# CSNK2A2 – Casein kinase 2 alpha 2, Sus scrofa [K9IVE3]

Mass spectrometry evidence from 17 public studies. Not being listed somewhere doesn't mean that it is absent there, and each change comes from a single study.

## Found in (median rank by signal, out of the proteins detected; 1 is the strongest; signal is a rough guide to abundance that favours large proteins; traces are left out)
anterior pituitary cells  #770 of 6400 (1 study)
sperm  #420 of 1700 (1 study)
sperm  #590 of 1800 (1 study)
oocytes  #840 of 1700 (1 study)
pituitary gland  #1800 of 6400 (1 study)
cerebral cortex  #1700 of 4600 (1 study)
kidney  #1900 of 3300 (1 study)
pancreatic ductal organoids  #3000 of 8300 (1 study)
caudate nucleus  #2500 of 5100 (1 study)
pancreas  #2800 of 6500 (2 studies, 2500 to 3100)
lung  #2400 of 4600 (1 study)
right ventricle  #2600 of 5000 (1 study)
left ventricle  #2600 of 5000 (1 study)
cecum  #2200 of 3500 (1 study)
left atrium  #2800 of 5200 (1 study)
proximal colon  #2300 of 3500 (1 study)
heart left ventricle  #2300 of 3500 (1 study)
right atrium  #2900 of 5200 (1 study)
lung  #3200 of 6100 (1 study)
liver  #3600 of 5600 (1 study)

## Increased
6 months vs 0 months old, large-body Lijiang pigs, in longissimus dorsi muscle of large-body Lijiang pigs: 1.5-fold (n=3)
6 months vs 0 months old, small-body Lijiang pigs, in longissimus dorsi muscle of small-body Lijiang pigs: 2-fold (n=3)